**Proteome of unstimulated PMA-differentiated human THP-1 macrophages carrying an empty CRISPRi vector (1 to 276 of 3872)**

THP-1 is a human monocytic leukaemia cell line that becomes macrophage-like after 72 hours of treatment with phorbol 12-myristate 13-acetate (PMA). These cells were transduced with a vector that expresses dCas9-KRAB but carries no guide RNA. They therefore serve as the control for CRISPR interference knockdowns. The cells were left unstimulated and whole-cell lysates were analysed.

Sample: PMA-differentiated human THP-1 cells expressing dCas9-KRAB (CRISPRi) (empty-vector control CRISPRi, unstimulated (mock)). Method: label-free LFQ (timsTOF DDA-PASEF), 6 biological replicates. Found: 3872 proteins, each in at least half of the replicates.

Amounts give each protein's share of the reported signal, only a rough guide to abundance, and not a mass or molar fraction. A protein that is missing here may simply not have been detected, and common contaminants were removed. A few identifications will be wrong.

Actin, cytoplasmic 1 (ACTB): 3.2%; Histone H2A type 2-C (H2AC20/H2AC18): 2.1%; Adenylyl cyclase-associated protein 1 (CAP1): 1.9%; Actin, alpha cardiac muscle 1 (ACTC1/ACTG2/ACTA1/…): 1.6%; Vimentin (VIM): 1.4%; Histone H2B type 2-E (H2BC21/H2BC3/H2BC17/…): 1.3%; Histone H2AX (H2AX): 1.2%; Galectin-1 (LGALS1): 1.2%; Histone H4 (H4C1): 1.1%; Elongation factor 1-alpha 1 (EEF1A1/EEF1A1P5): 0.81%; Ubiquitin-ribosomal protein eS31 fusion protein (RPS27A/UBB/UBC): 0.75%; Heat shock protein HSP 90-beta (HSP90AB1): 0.61%; Histone H3.3 (H3-3A): 0.6%; Heat shock cognate 71 kDa protein (HSPA8): 0.55%; Calreticulin (CALR): 0.51%; Peptidyl-prolyl cis-trans isomerase A (PPIA): 0.48%; Endoplasmic reticulum chaperone BiP (HSPA5): 0.47%; Thymosin beta-4 (TMSB4X): 0.44%; Heterogeneous nuclear ribonucleoproteins A2/B1 (HNRNPA2B1): 0.42%; 10 kDa heat shock protein, mitochondrial (HSPE1): 0.41%.
Glyceraldehyde-3-phosphate dehydrogenase (GAPDH): 0.41%; Profilin-1 (PFN1): 0.4%; Tubulin alpha-1B chain (TUBA1B): 0.4%; Alpha-enolase (ENO1): 0.4%; Peptidyl-prolyl cis-trans isomerase B (PPIB): 0.39%; Pyruvate kinase PKM (PKM): 0.38%; Cofilin-1 (CFL1): 0.38%; High mobility group protein HMG-I/HMG-Y (HMGA1): 0.37%; Prothymosin alpha (PTMA): 0.37%; Histone H2B type 1-M (H2BC14/H2BC15/H2BC9/…): 0.37%; Histone H1.3 (H1-3): 0.36%; Gelsolin (GSN): 0.34%; Fructose-bisphosphate aldolase A (ALDOA): 0.34%; Protein disulfide-isomerase (P4HB): 0.34%; 60 kDa heat shock protein, mitochondrial (HSPD1): 0.33%; Fatty acid-binding protein 5 (FABP5): 0.32%; Protein disulfide-isomerase A6 (PDIA6): 0.3%; Nucleophosmin (NPM1): 0.29%; Fructose-bisphosphate aldolase C (ALDOC): 0.29%; Heterogeneous nuclear ribonucleoproteins C1/C2 (HNRNPC/HNRNPCL1/HNRNPCL2): 0.29%.
Heterogeneous nuclear ribonucleoprotein A1 (HNRNPA1/HNRNPA1L2): 0.29%; ATP synthase F(1) complex subunit beta, mitochondrial (ATP5F1B): 0.28%; Endoplasmin (HSP90B1): 0.28%; Histone H1.5 (H1-5): 0.27%; Annexin A2 (ANXA2/ANXA2P2): 0.26%; Heat shock protein beta-1 (HSPB1): 0.26%; Heterogeneous nuclear ribonucleoprotein U (HNRNPU): 0.25%; 14-3-3 protein zeta/delta (YWHAZ): 0.25%; Tubulin beta-4B chain (TUBB4B): 0.25%; Protein disulfide-isomerase A3 (PDIA3): 0.25%; Calmodulin-3 (CALM3/CALM2/CALM1): 0.24%; Thymosin beta-10 (TMSB10): 0.24%; Prelamin-A/C (LMNA): 0.24%; E3 ubiquitin-protein ligase TRIM4 (TRIM4): 0.24%; Plastin-2 (LCP1): 0.23%; Malate dehydrogenase, mitochondrial (MDH2): 0.23%; Macrophage migration inhibitory factor (MIF): 0.23%; Chloride intracellular channel protein 1 (CLIC1): 0.22%; Heterogeneous nuclear ribonucleoprotein K (HNRNPK): 0.22%; ADP/ATP translocase 3 (SLC25A6/SLC25A4): 0.21%.
Integrin beta-2 (ITGB2): 0.21%; ATP synthase F(1) complex subunit alpha, mitochondrial (ATP5F1A): 0.2%; Ribosome-binding protein 1 (RRBP1): 0.2%; Phosphoglycerate kinase 1 (PGK1): 0.19%; Protein S100-A4 (S100A4): 0.19%; Cathepsin D (CTSD): 0.19%; Heterogeneous nuclear ribonucleoprotein H (HNRNPH1): 0.19%; SH3 domain-binding glutamic acid-rich-like protein 3 (SH3BGRL3): 0.19%; Tubulin beta chain (TUBB): 0.18%; Calnexin (CANX): 0.18%; Thioredoxin-dependent peroxide reductase, mitochondrial (PRDX3): 0.17%; L-lactate dehydrogenase A chain (LDHA): 0.17%; Tubulin beta-6 chain (TUBB6): 0.17%; Large ribosomal subunit protein P2 (RPLP2): 0.17%; Cystatin-B (CSTB): 0.17%; Peroxiredoxin-6 (PRDX6): 0.17%; Putative heat shock protein HSP 90-beta 2 (HSP90AB2P): 0.17%; Moesin (MSN): 0.16%; Peroxiredoxin-1 (PRDX1): 0.16%; Heterogeneous nuclear ribonucleoprotein D0 (HNRNPD): 0.16%.
Myosin light polypeptide 6 (MYL6): 0.15%; Solute carrier family 25 member 3 (SLC25A3): 0.15%; Palmitoyl-protein thioesterase 1 (PPT1): 0.15%; Aminopeptidase N (ANPEP): 0.15%; Nucleolin (NCL): 0.15%; High mobility group protein B1 (HMGB1/HMGB1P1): 0.15%; Sulfide:quinone oxidoreductase, mitochondrial (SQOR): 0.15%; Heat shock protein HSP 90-alpha (HSP90AA1): 0.15%; Nucleoside diphosphate kinase B (NME2/NME2P1): 0.15%; L-lactate dehydrogenase B chain (LDHB): 0.14%; Stress-70 protein, mitochondrial (HSPA9): 0.14%; Non-selective voltage-gated ion channel VDAC1 (VDAC1): 0.14%; Small ribosomal subunit protein uS2 (RPSA): 0.14%; Prosaposin (PSAP): 0.14%; ADP/ATP translocase 2 (SLC25A5): 0.14%; Peptidyl-prolyl cis-trans isomerase F, mitochondrial (PPIF): 0.14%; Acyl-CoA-binding protein (DBI): 0.14%; Endoplasmic reticulum resident protein 29 (ERP29): 0.14%; Fascin (FSCN1): 0.14%; Large ribosomal subunit protein P1 (RPLP1): 0.14%.
Core histone macro-H2A.1 (MACROH2A1): 0.14%; Large ribosomal subunit protein uL10 (RPLP0/RPLP0P6): 0.14%; Carbonic anhydrase 2 (CA2): 0.13%; Protein S100-A11 (S100A11): 0.13%; Integrin beta-5 (ITGB5): 0.13%; Heterogeneous nuclear ribonucleoprotein A3 (HNRNPA3): 0.13%; Elongation factor 2 (EEF2): 0.13%; Alpha-actinin-4 (ACTN4): 0.13%; Large ribosomal subunit protein uL14 (RPL23): 0.13%; Glutathione S-transferase P (GSTP1): 0.13%; Transgelin-2 (TAGLN2): 0.13%; Non-POU domain-containing octamer-binding protein (NONO): 0.13%; Coronin-1A (CORO1A): 0.12%; Lactoylglutathione lyase (GLO1): 0.12%; Neutral alpha-glucosidase AB (GANAB): 0.12%; Large ribosomal subunit protein uL4 (RPL4): 0.12%; Rho GDP-dissociation inhibitor 1 (ARHGDIA): 0.12%; Heterogeneous nuclear ribonucleoprotein L (HNRNPL): 0.12%; Calumenin (CALU): 0.12%; Large ribosomal subunit protein uL5 (RPL11): 0.12%.
Ras-related protein Rab-1A (RAB1A): 0.12%; Triosephosphate isomerase (TPI1): 0.12%; Protein disulfide-isomerase A4 (PDIA4): 0.12%; Myosin-9 (MYH9): 0.12%; Heterogeneous nuclear ribonucleoprotein M (HNRNPM): 0.12%; Annexin A5 (ANXA5): 0.12%; Cathepsin B (CTSB): 0.12%; Protein S100-A10 (S100A10): 0.12%; Dolichyl-diphosphooligosaccharide--protein glycosyltransferase subunit 1 (RPN1): 0.12%; CAAX prenyl protease 1 homolog (ZMPSTE24): 0.11%; Polypyrimidine tract-binding protein 1 (PTBP1): 0.11%; RNA-binding motif protein, X chromosome (RBMX): 0.11%; 14-3-3 protein gamma (YWHAG): 0.11%; T-complex protein 1 subunit delta (CCT4): 0.11%; Ras-related protein Rab-7a (RAB7A): 0.11%; Histone H2A.V (H2AZ2/H2AZ1): 0.11%; Heterogeneous nuclear ribonucleoprotein Q (SYNCRIP): 0.11%; Cathepsin S (CTSS): 0.11%; Elongation factor 1-gamma (EEF1G): 0.11%; Heterogeneous nuclear ribonucleoprotein D-like (HNRNPDL): 0.11%.
Costars family protein ABRACL (ABRACL): 0.11%; Large ribosomal subunit protein eL30 (RPL30): 0.11%; Ras-related C3 botulinum toxin substrate 2 (RAC2): 0.11%; Large ribosomal subunit protein uL18 (RPL5): 0.11%; Large ribosomal subunit protein eL22 (RPL22): 0.11%; Integrin alpha-2 (ITGA2): 0.11%; Large ribosomal subunit protein eL14 (RPL14): 0.11%; Enhancer of rudimentary homolog (ERH): 0.11%; Ras-related protein Rab-6A (RAB6A/RAB6B): 0.11%; Splicing factor, proline- and glutamine-rich (SFPQ): 0.11%; F-actin-capping protein subunit alpha-1 (CAPZA1): 0.11%; Alpha-actinin-1 (ACTN1): 0.11%; Actin-related protein 2 (ACTR2): 0.11%; Tropomyosin alpha-4 chain (TPM4): 0.11%; Catechol O-methyltransferase (COMT): 0.1%; Annexin A1 (ANXA1): 0.1%; Small ribosomal subunit protein eS7 (RPS7): 0.1%; Non-selective voltage-gated ion channel VDAC2 (VDAC2): 0.1%; Histone-binding protein RBBP4 (RBBP4): 0.1%; Ras-related protein Rap-1b (RAP1B/RAP1BL): 0.1%.
Small ribosomal subunit protein eS8 (RPS8): 0.1%; Transcription intermediary factor 1-beta (TRIM28): 0.1%; Actin-related protein 2/3 complex subunit 4 (ARPC4): 0.1%; T-complex protein 1 subunit beta (CCT2): 0.1%; Stress-induced-phosphoprotein 1 (STIP1): 0.099%; Transitional endoplasmic reticulum ATPase (VCP): 0.099%; 6-phosphogluconate dehydrogenase, decarboxylating (PGD): 0.099%; Malate dehydrogenase, cytoplasmic (MDH1): 0.099%; NPC intracellular cholesterol transporter 2 (NPC2): 0.098%; WD repeat-containing protein 1 (WDR1): 0.098%; Fatty acid-binding protein, adipocyte (FABP4): 0.098%; Actin-related protein 2/3 complex subunit 1B (ARPC1B): 0.097%; Large ribosomal subunit protein eL18 (RPL18): 0.097%; Actin-related protein 2/3 complex subunit 2 (ARPC2): 0.097%; Peptidyl-prolyl cis-trans isomerase FKBP2 (FKBP2): 0.097%; GTP-binding nuclear protein Ran (RAN): 0.096%; Actin-related protein 3 (ACTR3): 0.096%; Talin-1 (TLN1): 0.096%; Tripeptidyl-peptidase 1 (TPP1): 0.096%; Zyxin (ZYX): 0.095%.
Small ribosomal subunit protein eS21 (RPS21): 0.094%; Large ribosomal subunit protein eL27 (RPL27): 0.093%; Serine/arginine-rich splicing factor 3 (SRSF3): 0.092%; Poly(rC)-binding protein 1 (PCBP1): 0.092%; Dolichyl-diphosphooligosaccharide--protein glycosyltransferase subunit 2 (RPN2): 0.092%; Y-box-binding protein 1 (YBX1): 0.092%; Guanine nucleotide-binding protein G(I)/G(S)/G(T) subunit beta-1 (GNB1): 0.092%; Macrophage-capping protein (CAPG): 0.091%; Galectin-9 (LGALS9): 0.091%; Small nuclear ribonucleoprotein E (SNRPE): 0.091%; Phosphoglycerate mutase 1 (PGAM1): 0.091%; 2,4-dienoyl-CoA reductase [(3E)-enoyl-CoA-producing], mitochondrial (DECR1): 0.091%; Actin-related protein 2/3 complex subunit 3 (ARPC3): 0.091%; Clathrin heavy chain 1 (CLTC): 0.09%; Small ribosomal subunit protein uS9 (RPS16): 0.09%; 14-3-3 protein epsilon (YWHAE): 0.09%; Small ribosomal subunit protein uS10 (RPS20): 0.089%; Small ribosomal subunit protein RACK1 (RACK1): 0.089%; Lamin-B1 (LMNB1): 0.089%; Leucine-rich repeat-containing protein 59 (LRRC59): 0.089%.
14-3-3 protein theta (YWHAQ): 0.088%; Small ribosomal subunit protein eS25 (RPS25): 0.088%; Probable ATP-dependent RNA helicase DDX5 (DDX5): 0.088%; Large ribosomal subunit protein eL32 (RPL32): 0.087%; Adenylate kinase 2, mitochondrial (AK2): 0.087%; Spliceosome RNA helicase DDX39B (DDX39B): 0.087%; Superoxide dismutase [Mn], mitochondrial (SOD2): 0.087%; Small nuclear ribonucleoprotein Sm D3 (SNRPD3): 0.087%; Poly [ADP-ribose] polymerase 1 (PARP1): 0.086%; Rho-related GTP-binding protein RhoC (RHOC): 0.086%; Cell division control protein 42 homolog (CDC42): 0.086%; Serpin H1 (SERPINH1): 0.085%; Rab GDP dissociation inhibitor beta (GDI2): 0.085%; T-complex protein 1 subunit theta (CCT8): 0.085%; Thioredoxin (TXN): 0.084%; Transaldolase (TALDO1): 0.084%; Brain acid soluble protein 1 (BASP1): 0.084%; T-complex protein 1 subunit zeta (CCT6A): 0.084%; Eukaryotic initiation factor 4A-I (EIF4A1): 0.083%; Actin-related protein 2/3 complex subunit 5 (ARPC5): 0.083%.
14-3-3 protein beta/alpha (YWHAB): 0.083%; Isocitrate dehydrogenase [NADP], mitochondrial (IDH2): 0.083%; ATP-dependent RNA helicase A (DHX9): 0.082%; LIM and SH3 domain protein 1 (LASP1): 0.081%; ADP-ribosylation factor 1 (ARF1/ARF3): 0.081%; Transformer-2 protein homolog beta (TRA2B): 0.081%; Procathepsin L (CTSL): 0.081%; Small ribosomal subunit protein uS3 (RPS3): 0.081%; NADH-cytochrome b5 reductase 3 (CYB5R3): 0.08%; Hypoxia up-regulated protein 1 (HYOU1): 0.08%; Large ribosomal subunit protein uL1 (RPL10A): 0.08%; HLA class I histocompatibility antigen, A alpha chain (HLA-A): 0.08%; T-complex protein 1 subunit gamma (CCT3): 0.079%; Tropomyosin alpha-3 chain (TPM3): 0.079%; Elongation factor 1-beta (EEF1B2): 0.079%; ATP synthase peripheral stalk subunit d, mitochondrial (ATP5PD): 0.079%; Chitinase-3-like protein 1 (CHI3L1): 0.078%; Small ribosomal subunit protein eS1 (RPS3A): 0.078%; Trifunctional enzyme subunit alpha, mitochondrial (HADHA): 0.078%; Sarcoplasmic/endoplasmic reticulum calcium ATPase 2 (ATP2A2): 0.077%.
F-actin-capping protein subunit beta (CAPZB): 0.077%; Trifunctional enzyme subunit beta, mitochondrial (HADHB): 0.077%; Small ribosomal subunit protein uS17 (RPS11): 0.077%; Large ribosomal subunit protein uL23 (RPL23A): 0.077%; Activated RNA polymerase II transcriptional coactivator p15 (SUB1): 0.077%; THO complex subunit 4 (ALYREF): 0.076%; Large ribosomal subunit protein uL6 (RPL9): 0.076%; Heterogeneous nuclear ribonucleoprotein A/B (HNRNPAB): 0.075%; Matrin-3 (MATR3): 0.075%; Erlin-2 (ERLIN2): 0.073%; Glutamate dehydrogenase 1, mitochondrial (GLUD1): 0.073%; Dolichyl-diphosphooligosaccharide--protein glycosyltransferase 48 kDa subunit (DDOST): 0.073%; Protein S100-A6 (S100A6): 0.073%; Large ribosomal subunit protein eL13 (RPL13): 0.073%; Integrin alpha-M (ITGAM): 0.073%; RNA-binding protein FUS (FUS): 0.072%; Parkinson disease protein 7 (PARK7): 0.072%; Transketolase (TKT): 0.072%; Reticulon-4 (RTN4): 0.072%; Purine nucleoside phosphorylase (PNP): 0.072%.
Large ribosomal subunit protein uL15 (RPL27A): 0.072%; Small nuclear ribonucleoprotein-associated proteins B and B' (SNRPB/SNRPN): 0.072%; Splicing factor 3B subunit 1 (SF3B1): 0.071%; Nascent polypeptide-associated complex subunit alpha (NACA): 0.071%; Proteasome subunit alpha type-5 (PSMA5): 0.071%; ATP synthase peripheral stalk subunit OSCP, mitochondrial (ATP5PO): 0.071%; Small ribosomal subunit protein eS6 (RPS6): 0.07%; Rho GDP-dissociation inhibitor 2 (ARHGDIB): 0.07%; Nucleosome assembly protein 1-like 1 (NAP1L1): 0.07%; Elongation factor Tu, mitochondrial (TUFM): 0.07%; Large ribosomal subunit protein eL6 (RPL6): 0.069%; Integrin beta-1 (ITGB1): 0.069%; Large ribosomal subunit protein eL21 (RPL21): 0.069%; Ras-related protein Rab-2A (RAB2A): 0.069%; Integrin alpha-5 (ITGA5): 0.068%; Prostaglandin G/H synthase 1 (PTGS1): 0.068%.

The most abundant proteins are cytoskeletal proteins (actin, vimentin, cofilin, profilin, tubulin), histones, chaperones such as HSP90, HSPA8 and BiP, and glycolytic enzymes, as expected for a cultured cell line. Galectin-1 and adenylyl cyclase-associated protein 1 also rank high. The values are each protein's share of the total measured intensity, not absolute amounts.